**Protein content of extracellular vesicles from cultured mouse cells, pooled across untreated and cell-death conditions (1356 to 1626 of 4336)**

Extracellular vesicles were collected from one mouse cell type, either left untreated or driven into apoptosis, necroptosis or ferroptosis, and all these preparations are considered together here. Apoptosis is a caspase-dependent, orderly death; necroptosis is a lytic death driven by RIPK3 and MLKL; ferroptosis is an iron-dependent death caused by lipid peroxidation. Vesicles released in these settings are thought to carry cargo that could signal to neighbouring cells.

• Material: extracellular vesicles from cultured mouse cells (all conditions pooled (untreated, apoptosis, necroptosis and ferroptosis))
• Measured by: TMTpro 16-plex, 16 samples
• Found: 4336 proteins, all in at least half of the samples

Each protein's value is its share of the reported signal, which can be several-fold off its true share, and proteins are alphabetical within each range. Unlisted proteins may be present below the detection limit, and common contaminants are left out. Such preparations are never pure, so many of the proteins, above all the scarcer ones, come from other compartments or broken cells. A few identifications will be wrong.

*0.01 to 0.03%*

| gene | protein id | protein name | annotated in |
| --- | --- | --- | --- |
| Aarsd1 | Q3THG9 | Alanyl-tRNA editing protein Aarsd1 | cytoplasm |
| Abcc4 | E9Q236 | ATP-binding cassette sub-family C member 4 | basolateral cell membrane and apical cell membrane |
| Abcf3 | Q8K268 | ATP-binding cassette sub-family F member 3 |  |
| Abcg2 | Q7TMS5 | Broad substrate specificity ATP-binding cassette transporter ABCG2 | cell membrane and apical cell membrane |
| Abr | Q5SSL4 | Active breakpoint cluster region-related protein | cell projection and dendritic spine |
| Acadl | P51174 | Long-chain specific acyl-CoA dehydrogenase, mitochondrial | mitochondrion |
| Acbd3 | Q8BMP6 | Golgi resident protein GCP60 | Golgi and mitochondrion |
| Acsl1 | P41216 | Long-chain-fatty-acid--CoA ligase 1 | mitochondrion and peroxisome |
| Acvr2a | P27038 | Activin receptor type-2A | cell membrane |
| Add1 | Q9QYC0 | Alpha-adducin | cytoplasm and cytoskeleton |
| Adrm1 | Q9JKV1 | Proteasomal ubiquitin receptor ADRM1 | cytoplasm and nucleus |
| Adss1 | P28650 | Adenylosuccinate synthetase isozyme 1 | cytoplasm and membrane |
| Agap1 | Q8BXK8 | Arf-GAP with GTPase, ANK repeat and PH domain-containing protein 1 | cytoplasm |
| Ak2 | Q9WTP6 | Adenylate kinase 2, mitochondrial | mitochondrion |
| Akr7a2 | Q8CG76 | Aflatoxin B1 aldehyde reductase member 2 | mitochondrion and Golgi |
| Aldh2 | P47738 | Aldehyde dehydrogenase, mitochondrial | mitochondrion |
| Ankh | Q9JHZ2 | Mineralization regulator ANKH | cell membrane |
| Ankhd1 | E9PUR0 | Ankyrin repeat and KH domain containing 1 |  |
| Arhgef7 | Q9ES28 | Rho guanine nucleotide exchange factor 7 | cell junction and focal adhesion |
| Arl3 | Q9WUL7 | ADP-ribosylation factor-like protein 3 | Golgi and cytoplasm |
| Armc10 | Q9D0L7 | Armadillo repeat-containing protein 10 | endoplasmic reticulum and mitochondrion |
| Ate1 | Q9Z2A5 | Arginyl-tRNA--protein transferase 1 | nucleus and cytoplasm |
| Atl3 | Q91YH5 | Atlastin-3 | endoplasmic reticulum |
| Atp2b4 | Q6Q477 | Plasma membrane calcium-transporting ATPase 4 | membrane and cell projection |
| Atp2c1 | Q80XR2 | Calcium-transporting ATPase type 2C member 1 | Golgi |
| Atp5f1b | P56480 | ATP synthase F(1) complex catalytic subunit beta, mitochondrial | mitochondrion |
| Bace1 | P56818 | Beta-secretase 1 | cell membrane and Golgi |
| Bag2 | Q91YN9 | BAG family molecular chaperone regulator 2 |  |
| Bag6 | Q9Z1R2 | Large proline-rich protein BAG6 | cytoplasm and cytosol |
| Baz1b | Q9Z277 | Tyrosine-protein kinase BAZ1B | nucleus |
| Bcat1 | P24288 | Branched-chain-amino-acid aminotransferase, cytosolic | cytoplasm |
| Birc6 | O88738 | Dual E2 ubiquitin-conjugating enzyme/E3 ubiquitin-protein ligase BIRC6 | Golgi and endosome |
| Blvrb | Q923D2 | Flavin reductase (NADPH) | cytoplasm |
| Bmpr1a | P36895 | Bone morphogenetic protein receptor type-1A | cell membrane and cell surface |
| Bpnt2 | Q80V26 | Golgi-resident adenosine 3',5'-bisphosphate 3'-phosphatase | Golgi |
| Brix1 | Q9DCA5 | Ribosome biogenesis protein BRX1 homolog | nucleus and nucleolus |
| Calcoco1 | Q8CGU1 | Calcium-binding and coiled-coil domain-containing protein 1 | cytoplasm and nucleus |
| Carm1 | Q9WVG6 | Histone-arginine methyltransferase CARM1 | nucleus and cytoplasm |
| Carmil1 | Q6EDY6 | F-actin-uncapping protein LRRC16A | cytoplasm and cytoskeleton |
| Casp8 | O89110 | Caspase-8 | cytoplasm and nucleus |
| Cbr3 | Q8K354 | Carbonyl reductase [NADPH] 3 | cytoplasm |
| Ccdc50 | Q810U5 | Coiled-coil domain-containing protein 50 | cytoplasm |
| Cd36 | Q08857 | Platelet glycoprotein 4 | cell membrane and apical cell membrane |
| Cdc16 | Q8R349 | Cell division cycle protein 16 homolog |  |
| Cdc23 | Q8BGZ4 | Cell division cycle protein 23 homolog |  |
| Cdk14 | O35495 | Cyclin-dependent kinase 14 | cell membrane and cytoplasm |
| Celf1 | P28659 | CUGBP Elav-like family member 1 | nucleus and cytoplasm |
| Cfl2 | P45591 | Cofilin-2 | nucleus and cytoplasm |
| Chp1 | P61022 | Calcineurin B homologous protein 1 | nucleus and cytoplasm |
| Cldn15 | Q9Z0S5 | Claudin-15 | cell junction and tight junction |
| Clip2 | Q9Z0H8 | CAP-Gly domain-containing linker protein 2 | cytoplasm and cytoskeleton |
| Cltb | Q6IRU5 | Clathrin light chain B | cytoplasmic vesicle membrane and membrane |
| Cmas | Q99KK2 | N-acylneuraminate cytidylyltransferase | nucleus |
| Cnn2 | Q08093 | Calponin-2 |  |
| Cnn3 | Q9DAW9 | Calponin-3 |  |
| Cnnm4 | Q69ZF7 | Metal transporter CNNM4 | cell membrane |
| Cog1 | Q9Z160 | Conserved oligomeric Golgi complex subunit 1 | Golgi |
| Cog2 | Q921L5 | Conserved oligomeric Golgi complex subunit 2 | Golgi |
| Cpsf6 | Q6NVF9 | Cleavage and polyadenylation specificity factor subunit 6 | nucleus and nucleoplasm |
| Cryz | P47199 | Quinone oxidoreductase | cytoplasm |
| Csnk1d | Q9DC28 | Casein kinase I isoform delta | cytoplasm and nucleus |
| Csnk2a1 | Q60737 | Casein kinase II subunit alpha | nucleus |
| Cstb | Q62426 | Cystatin-B | cytoplasm |
| Cstf2 | Q8BIQ5 | Cleavage stimulation factor subunit 2 | nucleus |
| Ctbp2 | P56546 | C-terminal-binding protein 2 | nucleus and synapse |
| Ctnnd1 | P30999 | Catenin delta-1 | cell junction and adherens junction |
| Cul4a | Q3TCH7 | Cullin-4A |  |
| Daglb | Q91WC9 | Diacylglycerol lipase-beta | cell membrane |
| Dbnl | Q62418 | Drebrin-like protein | cytoplasm and cytoskeleton |
| Dctn4 | Q8CBY8 | Dynactin subunit 4 | cytoplasm and cytoskeleton |
| Ddx47 | Q9CWX9 | Probable ATP-dependent RNA helicase DDX47 | nucleus and nucleolus |
| Dpp9 | Q8BVG4 | Dipeptidyl peptidase 9 | cytoplasm and cytosol |
| Drg1 | P32233 | Developmentally-regulated GTP-binding protein 1 | nucleus and cytoplasm |
| Ebna1bp2 | Q9D903 | Probable rRNA-processing protein EBP2 | nucleus and nucleolus |
| Ece1 | Q4PZA2 | Endothelin-converting enzyme 1 | cell membrane |
| Ehbp1l1 | Q99MS7 | EH domain-binding protein 1-like protein 1 | endosome and recycling endosome |
| Eif1ax | Q8BMJ3 | Eukaryotic translation initiation factor 1A, X-chromosomal | cytoplasm |
| Eif2a | Q8BJW6 | Eukaryotic translation initiation factor 2A |  |
| Eif2b3 | B1AUN2 | Translation initiation factor eIF2B subunit gamma |  |
| Eif4h | Q9WUK2 | Eukaryotic translation initiation factor 4H | cytoplasm and perinuclear region |
| Eloc | P83940 | Elongin-C | nucleus |
| Emp2 | O88662 | Epithelial membrane protein 2 | Golgi and cell membrane |
| Enpp5 | Q9EQG7 | Ectonucleotide pyrophosphatase/phosphodiesterase family member 5 | secreted and membrane |
| Epb41l5 | Q8BGS1 | Band 4.1-like protein 5 | cytoplasm and cell junction |
| Ero1a | Q8R180 | ERO1-like protein alpha | endoplasmic reticulum and Golgi |
| Exoc3 | Q6KAR6 | Exocyst complex component 3 | cytoplasm and perinuclear region |
| Exoc5 | Q3TPX4 | Exocyst complex component 5 | cytoplasm and midbody |
| Exoc6b | A6H5Z3 | Exocyst complex component 6B |  |
| Exoc7 | O35250 | Exocyst complex component 7 | cytoplasm and cytosol |
| Exosc7 | Q9D0M0 | Exosome complex exonuclease RRP42 | nucleus and nucleolus |
| Fam120c | Q8C3F2 | Constitutive coactivator of PPAR-gamma-like protein 2 |  |
| Fbxw8 | Q8BIA4 | F-box/WD repeat-containing protein 8 | cytoplasm and perinuclear region |
| Fcho2 | Q3UQN2 | F-BAR domain only protein 2 | membrane and clathrin-coated pit |
| Fh | P97807 | Fumarate hydratase, mitochondrial | mitochondrion and cytoplasm |
| Gapvd1 | Q6PAR5 | GTPase-activating protein and VPS9 domain-containing protein 1 | membrane and endosome |
| Gdi1 | P50396 | Rab GDP dissociation inhibitor alpha | cytoplasm and Golgi |
| Gigyf2 | Q6Y7W8 | GRB10-interacting GYF protein 2 |  |
| Gipc1 | Q9Z0G0 | PDZ domain-containing protein GIPC1 | cytoplasm and membrane |
| Gja1 | P23242 | Gap junction alpha-1 protein | cell membrane and cell junction |
| Gmpr2 | Q99L27 | GMP reductase 2 |  |
| Gna11 | P21278 | Guanine nucleotide-binding protein subunit alpha-11 | cell membrane and cytoplasm |
| Golga3 | P55937 | Golgin subfamily A member 3 | cytoplasm and Golgi |
| Golph3 | Q9CRA5 | Golgi phosphoprotein 3 | Golgi and mitochondrion |
| Grwd1 | Q810D6 | Glutamate-rich WD repeat-containing protein 1 | nucleus and nucleolus |
| Gstt1 | Q64471 | Glutathione S-transferase theta-1 | cytoplasm and nucleus |
| Gstz1 | Q9WVL0 | Maleylacetoacetate isomerase | cytoplasm |
| Gtf2e2 | Q9D902 | General transcription factor IIE subunit 2 | nucleus |
| Hdac2 | P70288 | Histone deacetylase 2 | nucleus and cytoplasm |
| Hint1 | P70349 | Adenosine 5'-monophosphoramidase HINT1 | cytoplasm and nucleus |
| Hpf1 | Q8CFE2 | Histone PARylation factor 1 | chromosome and nucleus |
| Htra1 | Q9R118 | Serine protease HTRA1 | cell membrane and secreted |
| Hyou1 | Q9JKR6 | Hypoxia up-regulated protein 1 | endoplasmic reticulum |
| Idh3b | Q91VA7 | Isocitrate dehydrogenase |  |
| Igfbp6 | P47880 | Insulin-like growth factor-binding protein 6 | secreted |
| Il6st | Q00560 | Interleukin-6 receptor subunit beta | cell membrane |
| Isoc1 | Q91V64 | Isochorismatase domain-containing protein 1 |  |
| Itsn2 | Q9Z0R6 | Intersectin-2 | cytoplasm |
| Kank2 | Q8BX02 | KN motif and ankyrin repeat domain-containing protein 2 | cytoplasm and mitochondrion |
| Kcnab2 | P62482 | Voltage-gated potassium channel subunit beta-2 | cytoplasm and membrane |
| Kctd10 | Q922M3 | BTB/POZ domain-containing adapter for CUL3-mediated RhoA degradation protein 3 | nucleus |
| Kif3b | Q61771 | Kinesin-like protein KIF3B | cytoplasm and cytoskeleton |
| Kif4 | P33174 | Chromosome-associated kinesin KIF4 | nucleus and chromosome |
| Krr1 | Q8BGA5 | KRR1 small subunit processome component homolog | nucleus and nucleolus |
| L1cam | P11627 | Neural cell adhesion molecule L1 | cell membrane and cell projection |
| Loxl1 | P97873 | Lysyl oxidase homolog 1 | secreted and extracellular space |
| Lrrc59 | Q922Q8 | Leucine-rich repeat-containing protein 59 | microsome membrane and endoplasmic reticulum |
| Lta4h | P24527 | Leukotriene A-4 hydrolase | cytoplasm |
| Lypla2 | Q9WTL7 | Acyl-protein thioesterase 2 | cytoplasm |
| Macroh2a1 | Q9QZQ8 | Core histone macro-H2A.1 | nucleus and chromosome |
| Man1a2 | P39098 | Mannosyl-oligosaccharide 1,2-alpha-mannosidase IB | Golgi |
| Map1lc3b/Map1lc3a | Q9CQV6 | Microtubule-associated protein 1 light chain 3 beta | cytoplasmic vesicle and autophagosome membrane |
| Map7d1 | A2AJI0 | MAP7 domain-containing protein 1 | cytoplasm and cytoskeleton |
| Mark2 | Q05512 | Serine/threonine-protein kinase MARK2 | cell membrane and lateral cell membrane |
| Mdh2 | P08249 | Malate dehydrogenase, mitochondrial | mitochondrion |
| Me1 | P06801 | NADP-dependent malic enzyme | cytoplasm |
| Mink1 | Q9JM52 | Misshapen-like kinase 1 | cytoplasm and postsynaptic density |
| Mms19 | Q9D071 | MMS19 nucleotide excision repair protein homolog | nucleus and cytoplasm |
| Mob1a | Q921Y0 | MOB kinase activator 1A |  |
| Mre11 | Q61216 | Double-strand break repair protein MRE11 | nucleus and chromosome |
| Mrto4 | Q9D0I8 | mRNA turnover protein 4 homolog | nucleus and nucleolus |
| Msto1 | Q2YDW2 | Protein misato homolog 1 | mitochondrion and cytoplasm |
| Mtrex | Q9CZU3 | Exosome RNA helicase MTR4 | nucleus and nucleoplasm |
| Myh14 | Q6URW6 | Myosin-14 |  |
| Naa50 | Q6PGB6 | N-alpha-acetyltransferase 50 | cytoplasm and nucleus |
| Ncaph | Q8C156 | Condensin complex subunit 2 | nucleus and cytoplasm |
| Ndrg1 | Q62433 | Protein NDRG1 | cytoplasm and cytosol |
| Nedd1 | P33215 | Protein NEDD1 | cytoplasm and cytoskeleton |
| Nmral1 | Q8K2T1 | NmrA-like family domain-containing protein 1 | cytoplasm and perinuclear region |
| Nop14 | Q8R3N1 | Nucleolar protein 14 | nucleus and nucleolus |
| Notch1 | Q01705 | Neurogenic locus notch homolog protein 1 | cell membrane and late endosome membrane |
| Nradd | Q8CJ26 | Death domain-containing membrane protein NRADD | cell membrane and nucleus |
| Nras | P08556 | GTPase NRas | cell membrane and Golgi |
| Nucb1 | Q02819 | Nucleobindin-1 | Golgi and cytoplasm |
| Nup155 | Q99P88 | Nuclear pore complex protein Nup155 | nucleus and nuclear pore complex |
| Ogfr | Q99PG2 | Opioid growth factor receptor | cytoplasm and nucleus |
| Otub1 | Q7TQI3 | Ubiquitin thioesterase OTUB1 | cytoplasm |
| Otulin | Q3UCV8 | Ubiquitin thioesterase otulin | cytoplasm |
| Oxsr1 | Q6P9R2 | Serine/threonine-protein kinase OSR1 | cytoplasm |
| Parvb | Q9ES46 | Beta-parvin | cell junction and focal adhesion |
| Pdlim5 | Q8CI51 | PDZ and LIM domain protein 5 | postsynaptic density and presynapse |
| Pef1 | Q8BFY6 | Peflin | cytoplasm and endoplasmic reticulum |
| Pes1 | Q9EQ61 | Pescadillo homolog | nucleus and nucleolus |
| Pgm1 | Q9D0F9 | Phosphoglucomutase-1 | cytoplasm |
| Phf6 | Q9D4J7 | PHD finger protein 6 | nucleus and nucleolus |
| Pitpnb | P53811 | Phosphatidylinositol transfer protein beta isoform | Golgi and endoplasmic reticulum |
| Pld3 | O35405 | 5'-3' exonuclease PLD3 | endoplasmic reticulum and lysosome |
| Plekhb2 | Q9QZC7 | Pleckstrin homology domain-containing family B member 2 | recycling endosome membrane |
| Plk1 | Q07832 | Serine/threonine-protein kinase PLK1 | nucleus and chromosome |
| Pmm2 | Q9Z2M7 | Phosphomannomutase 2 | cytoplasm |
| Polb | Q8K409 | DNA polymerase beta | nucleus and cytoplasm |
| Polr1c | P52432 | DNA-directed RNA polymerases I and III subunit RPAC1 | nucleus and cytoplasm |
| Ppp1r7 | Q3UM45 | Protein phosphatase 1 regulatory subunit 7 | nucleus |
| Prpf3 | Q922U1 | U4/U6 small nuclear ribonucleoprotein Prp3 | nucleus |
| Prpsap1 | Q9D0M1 | Phosphoribosyl pyrophosphate synthase-associated protein 1 |  |
| Prrc1 | Q3UPH1 | Protein PRRC1 | Golgi and cytoplasm |
| Prrc2a | Q7TSC1 | Protein PRRC2A | cytoplasm and nucleus |
| Psma4 | Q9R1P0 | Proteasome subunit alpha type-4 | cytoplasm and nucleus |
| Psmb5 | O55234 | Proteasome subunit beta type-5 | cytoplasm and nucleus |
| Psmd9 | Q9CR00 | 26S proteasome non-ATPase regulatory subunit 9 |  |
| Psme3 | P61290 | Proteasome activator complex subunit 3 | nucleus and cytoplasm |
| Psmg2 | Q9EST4 | Proteasome assembly chaperone 2 | nucleus |
| Ptgr1 | Q91YR9 | Prostaglandin reductase 1 | cytoplasm |
| Ptpn2 | Q06180 | Tyrosine-protein phosphatase non-receptor type 2 | endoplasmic reticulum and nucleus |
| Ptprs | B0V2N1 | Receptor-type tyrosine-protein phosphatase S | cell membrane and cell projection |
| Purb | O35295 | Transcriptional regulator protein Pur-beta | nucleus |
| Pwp1 | Q99LL5 | Periodic tryptophan protein 1 homolog | nucleus and nucleolus |
| Rab11fip1 | Q9D620 | Rab11 family-interacting protein 1 | recycling endosome and cytoplasmic vesicle |
| Rab5b | P61021 | Ras-related protein Rab-5B | cell membrane and early endosome membrane |
| Rae1 | Q8C570 | mRNA export factor | cytoplasm and nucleus |
| Raet1e | Q9CZQ6 | Retinoic acid early-inducible protein 1-epsilon | cell membrane |
| Rala | P63321 | Ras-related protein Ral-A | cell membrane and cleavage furrow |
| Ralbp1 | Q62172 | RalA-binding protein 1 | cell membrane and cytoplasm |
| Raph1 | F2Z3U3 | Ras association (RalGDS/AF-6) and pleckstrin homology domains 1 |  |
| Rasa2 | P58069 | Ras GTPase-activating protein 2 | cell membrane |
| Raver1 | Q9CW46 | Ribonucleoprotein PTB-binding 1 | nucleus and cytoplasm |
| Rbm14 | Q8C2Q3 | RNA-binding protein 14 | nucleus and nucleolus |
| Rbms1/Rbms3 | Q91W59 | RNA-binding motif, single-stranded-interacting protein 1 | nucleus |
| Reep5 | Q60870 | Receptor expression-enhancing protein 5 | endoplasmic reticulum and sarcoplasmic reticulum membrane |
| Rfc3 | Q8R323 | Replication factor C subunit 3 | nucleus |
| Rfc4 | Q99J62 | Replication factor C subunit 4 | nucleus |
| Rhod | P97348 | Rho-related GTP-binding protein RhoD | cell membrane and early endosome |
| Rpa2 | Q62193 | Replication protein A 32 kDa subunit | nucleus and pml body |
| Rpl22l1 | Q9D7S7 | Ribosomal protein eL22-like 1 |  |
| Rps20 | P60867 | Small ribosomal subunit protein uS10 | cytoplasm |
| Rps28 | P62858 | Small ribosomal subunit protein eS28 | cytoplasm and cytosol |
| Rrm1 | P07742 | Ribonucleoside-diphosphate reductase large subunit | cytoplasm |
| S100a16 | Q9D708 | Protein S100-A16 | nucleus and nucleolus |
| Sacs | Q9JLC8 | Sacsin | cytoplasm |
| Samd9l | Q69Z37 | Sterile alpha motif domain-containing protein 9-like | early endosome and mitochondrion |
| Samhd1 | Q60710 | Deoxynucleoside triphosphate triphosphohydrolase SAMHD1 | nucleus and chromosome |
| Sap18 | O55128 | Histone deacetylase complex subunit SAP18 | nucleus and cytoplasm |
| Sart1 | Q9Z315 | U4/U6.U5 tri-snRNP-associated protein 1 | nucleus |
| Scaf11 | E9PZM7 | SR-related CTD-associated factor 11 |  |
| Scyl1 | Q9EQC5 | N-terminal kinase-like protein | cytoplasm and cytoskeleton |
| Selenbp2/Selenbp1 | Q63836 | Selenium-binding protein 2 | nucleus and cytoplasm |
| Serinc3 | Q9QZI9 | Serine incorporator 3 | cell membrane and Golgi |
| Sf3a3 | Q9D554 | Splicing factor 3A subunit 3 | nucleus |
| Shc1 | P98083 | SHC-transforming protein 1 | cytoplasm and cell junction |
| Slc11a2 | P49282 | Natural resistance-associated macrophage protein 2 | Golgi and early endosome membrane |
| Slc23a2 | Q9EPR4 | Solute carrier family 23 member 2 | cell membrane |
| Slc25a4 | P48962 | ADP/ATP translocase 1 | mitochondrion and membrane |
| Slc6a9 | P28571 | Sodium- and chloride-dependent glycine transporter 1 | cell membrane |
| Snrpb/Snrpn | P27048 | Small nuclear ribonucleoprotein-associated protein B | cytoplasm and cytosol |
| Snrpd2 | P62317 | Small nuclear ribonucleoprotein Sm D2 | cytoplasm and cytosol |
| Snx1 | Q9WV80 | Sorting nexin-1 | endosome membrane and Golgi |
| Snx12 | O70493 | Sorting nexin-12 | membrane |
| Spats2 | Q8K1N4 | Spermatogenesis-associated serine-rich protein 2 | cytoplasm |
| Spg21 | Q9CQC8 | Maspardin | cytoplasm |
| Spry4 | Q9WTP2 | Protein sprouty homolog 4 | cytoplasm and cell projection |
| Stau1 | Q9Z108 | Double-stranded RNA-binding protein Staufen homolog 1 | cytoplasm and rough endoplasmic reticulum |
| Stk25 | Q9Z2W1 | Serine/threonine-protein kinase 25 | cytoplasm and Golgi |
| Ston1 | Q8CDJ8 | Stonin-1 | cytoplasm and membrane |
| Stx8 | O88983 | Syntaxin-8 | membrane |
| Suclg2 | Q9Z2I8 | Succinate--CoA ligase [GDP-forming] subunit beta, mitochondrial | mitochondrion |
| Swap70 | Q6A028 | Switch-associated protein 70 | cytoplasm and cell membrane |
| Taldo1 | Q93092 | Transaldolase | nucleus and cytoplasm |
| Taok1 | Q5F2E8 | Serine/threonine-protein kinase TAO1 | cytoplasm |
| Tarbp1 | E9Q368 | tRNA (guanosine(18)-2'-O)-methyltransferase TARBP1 |  |
| Tbl1x | Q9QXE7 | F-box-like/WD repeat-containing protein TBL1X | nucleus |
| Thop1 | Q8C1A5 | Thimet oligopeptidase | cytoplasm |
| Tm9sf2 | P58021 | Transmembrane 9 superfamily member 2 | endosome membrane and Golgi |
| Tmed10 | Q9D1D4 | Transmembrane emp24 domain-containing protein 10 | endoplasmic reticulum and Golgi |
| Tmem106b | Q80X71 | Transmembrane protein 106B | late endosome membrane and lysosome |
| Tmem176a | Q9DCS1 | Transmembrane protein 176A | membrane |
| Tmem47 | Q9JJG6 | Transmembrane protein 47 | membrane and cell junction |
| Tmem63a | Q91YT8 | Mechanosensitive cation channel TMEM63A | lysosome and early endosome membrane |
| Toe1 | Q9D2E2 | Target of EGR1 protein 1 | nucleus and nucleolus |
| Tom1 | O88746 | Target of Myb1 membrane trafficking protein | cytoplasm and endosome membrane |
| Trim25 | Q61510 | E3 ubiquitin/ISG15 ligase TRIM25 | cytoplasm and stress granule |
| Tspan15 | F7BWT7 | Tetraspanin-15 | cell membrane and late endosome membrane |
| Tspan9 | Q8BJU2 | Tetraspanin-9 | membrane |
| Tuba4a | P68368 | Tubulin alpha-4A chain | cytoplasm and cytoskeleton |
| Tubgcp3 | P58854 | Gamma-tubulin complex component 3 | cytoplasm and cytoskeleton |
| Tufm | Q8BFR5 | Elongation factor Tu, mitochondrial | mitochondrion |
| Ubap2 | Q91VX2 | Ubiquitin-associated protein 2 | nucleus and chromosome |
| Ubap2l | Q80X50 | Ubiquitin-associated protein 2-like | nucleus and chromosome |
| Ube3c | Q80U95 | Ubiquitin-protein ligase E3C |  |
| Ubtf | P25976 | Nucleolar transcription factor 1 | nucleus and nucleolus |
| Ugp2 | Q91ZJ5 | UTP--glucose-1-phosphate uridylyltransferase | cytoplasm |
| Usp10 | P52479 | Ubiquitin carboxyl-terminal hydrolase 10 | cytoplasm and nucleus |
| Utp20 | Q5XG71 | Small subunit processome component 20 homolog | nucleus and nucleolus |
| Vamp8 | O70404 | Vesicle-associated membrane protein 8 | lysosome and late endosome membrane |
| Vangl1 | Q80Z96 | Vang-like protein 1 | cell membrane |
| Vbp1 | P61759 | Prefoldin subunit 3 | cytoplasm and nucleus |
| Vrk1 | Q80X41 | Serine/threonine-protein kinase VRK1 | nucleus and cytoplasm |
| Washc4 | Q3UMB9 | WASH complex subunit 4 | early endosome |
| Xab2 | Q9DCD2 | Pre-mRNA-splicing factor SYF1 | nucleus |
| Ybx3 | Q9JKB3 | Y-box-binding protein 3 | cytoplasm and nucleus |
| Zc3h18 | Q0P678 | Zinc finger CCCH domain-containing protein 18 | nucleus |
| Zdhhc5 | Q8VDZ4 | Palmitoyltransferase ZDHHC5 | cell membrane |
| Zfr | O88532 | Zinc finger RNA-binding protein | nucleus and cytoplasm |